**TMEM38A, transmembrane protein 38A, Sus scrofa**

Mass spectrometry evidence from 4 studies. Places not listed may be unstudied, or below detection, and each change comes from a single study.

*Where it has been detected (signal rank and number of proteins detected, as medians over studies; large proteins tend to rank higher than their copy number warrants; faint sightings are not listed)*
- longissimus dorsi muscle; rank 650 of 5100 (1 study)
- fermented sausage (Sus scrofa with Lactococcus lactis); rank 740 of 1900 (1 study)
- skeletal muscle; rank 1100 of 3000 (1 study)
- heart left ventricle; rank 1900 of 3500 (1 study)

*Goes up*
- 6 months vs 0 months old, large-body Lijiang pigs [longissimus dorsi muscle of large-body Lijiang pigs]: 2.3x (n=3)
- 6 months vs 0 months old, small-body Lijiang pigs [longissimus dorsi muscle of small-body Lijiang pigs]: 1.8x (n=3)